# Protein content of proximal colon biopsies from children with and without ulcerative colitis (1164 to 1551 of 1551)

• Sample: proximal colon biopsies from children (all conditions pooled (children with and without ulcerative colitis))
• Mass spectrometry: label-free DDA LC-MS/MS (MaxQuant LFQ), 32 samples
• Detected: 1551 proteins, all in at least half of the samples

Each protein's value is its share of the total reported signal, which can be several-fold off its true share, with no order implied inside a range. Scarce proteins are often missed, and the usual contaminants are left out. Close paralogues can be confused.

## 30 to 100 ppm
A1BG; ABCE1; ACADSB; ACOT1/ACOT2; ACOT13; ACSF2; ACSL3; ADD3; AGPS; AHSG.
APOL2; ASPH; ATP13A1; BDH2; BPI; CA4; CACYBP; CASP6; CAVIN2; CD163L1.
CD63; CD74; CDK5RAP3; CHMP1B; COLGALT1; CORO7; COX7A2L; CPPED1; CPSF6; CSK.
CSTB; CTSH; CYBA; DAP; DIABLO; DNAJB1; DNAJC3; DNPEP; DYNC1LI2; EBP.
EFTUD2; EHD1; EIF5; ESYT1; ESYT2; ETFDH; EVL; F11R; FAHD1; FAM136A.
FBN2; FBP1; FDPS; FIS1; GCN1; GDPD3; GLS; GNAI3; GNAS; GNG2.
GPD1L; GPT; GRHPR; H2AZ2/H2AZ1; HINT2; HMGA1; HMGB3; HNRNPH2; HPRT1; HSD11B2.
HSD17B2; IFI16; ITGA2; KPNA4; LAD1; LANCL1; LIMS1/LIMS2; LIN7C; LMO7; LSM8.
LSS; LUC7L2; MAN2A1; MLEC; MT-ND4; MTCH2; MYO1B; NACA; NAPA; NARS1.
NCLN; NDUFA2; NDUFA5; NDUFB6; NIBAN2; NIPSNAP1; NIT1; NOMO2/NOMO1/NOMO3; NOS2; NUDT21.
NUP210; OLA1; OPA1; PAFAH1B1; PAK2; PCYOX1; PDLIM7; PEPD; PGM2; PGM3.
PGM5; PLD3; PMPCA; PNP; POR; PPP1R12A; PPP3CA; PSMB2; PSMC3; PSMD13.
PSMD4; PSMD8; PTMS; PYGL; RAB18; RAB21; RAB27A; RAB35; RBM47; RMDN1.
RPL38; RSL1D1; RSU1; S100A14; SAMM50; SBDS; SCAMP2; SCFD1; SDF2L1; SEC11C.
SERPINB9; SERPINF1; SF3A2; SF3A3; SF3B2; SGPL1; SH3KBP1; SLC25A13; SLC26A2; SMARCC2.
SMC1A; SMC3; SNX1; SORD; SSB; ST14; STRAP; STX12; SURF4; SYK.
SYNCRIP; SYNPO2; TAF15; TECR; THUMPD1; TJP2; TMEM43; TPR; TXNRD1; UBA52.
UBA6; UBE2M; UBE2V2; VBP1; VPS4B; WASF2; XPNPEP1; YARS1; ZC3HAV1; ZMPSTE24.

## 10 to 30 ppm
ABHD10; ABI1; ACP1; ACSL1; ACSL4; ACY1; ALDOC; ARF5; ARF6; ARFGAP3; ARHGEF1; ARHGEF7; ATP6V1C1; BARGIN/SH3BP1; CA12; CAB39; CALML4; CAPN5; CAPRIN1; CARS1; CAVIN3; CCDC6; CD177; CD2AP; CD55; CELF2.
CHDH; CHMP4A/TM9SF1; CISD2; CKAP5; CLINT1; CLPP; CNN3; COASY; COL15A1; COQ8A; COX7C; CPNE1; CRAT; CRELD2; CTBP2; DBI; DDC; DDX23; DDX39A; DDX42; DDX46; DGLUCY; DNPH1; ECI2; EIF1AX/EIF1AY; EIF2A.
EIF4E; EIF4G2; ELMO1; ELOB; EMC8; EMD; ENDOD1; ENO2/ENO3; EPHX2; EPS8L2; FAM3C; FERMT2; FKBP2; GALNT7; GAR1; GCDH; GDI1; GET3; GIMAP4; GOLIM4; GSTM1; HEBP1; HMGN3; HNRNPUL1; ICAM3; IGKV4-1.
IGLV3-9/IGLV3-21/IGLV3-12; IL16; IMPDH2; ITGAM; ITIH4; ITPR3; KLC4; LAMC2; LARP1; LEMD2; LETM1; LLGL2; LPCAT2; LRG1; LRP1; LTBP1; LTBP4; MACROH2A2; MAP2K2; MARS1; MAT2B; MECP2; METAP1; MRPL43; MTARC2; MTDH.
MUC5B; MYO7B; NAE1; NAP1L4; NCEH1; NDUFA12; NDUFA8; NDUFB8; NDUFS8; NID2; NME3; NUCB2; NUDT5; NUP93; PADI2; PC; PDAP1; PDCD5; PDE12; PECAM1; PLCG2; PLGRKT; PLPBP; PMPCB; PPP5C; PRCP.
PRKAA1; PRKAR1A; PRKAR2B; PRKCB; PRKCD; PRMT1; PRPH; PSIP1; PSMD14; PSMD5; PSMD6; PTGR1; RAB25; RAD50; RALB; RANBP2; RECQL; RETSAT; RGS10; RNF213; RPS24; SACM1L; SCARB2; SCCPDH; SCIN; SCO2.
SEC16A; SEC24A; SERPIND1; SERPINF2; SETD3; SF1; SHMT1; SLC1A5; SLC3A2; SMTN; SORBS1; SRP72; SRSF5; SSRP1; STAB1; THYN1; TMCO1; TMEM214; TMT1B; TOMM5; TPMT; TPP2; TSN; TWF2; U2AF2; UAP1.
UBA2; UBTF; UBXN1; UCHL1; VWA5A; WASHC2C; YTHDF2; YTHDF3/YTHDF1.

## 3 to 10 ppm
ABR; DPP4; LRBA; MMUT; MRPL13; NDUFS7; PABPC4; PCYT2.
PRAF2; RAB13; RAB5A; RDH13; ROCK2; SEC23IP; STRN; UBAP2L.
VPS26A; VWA1.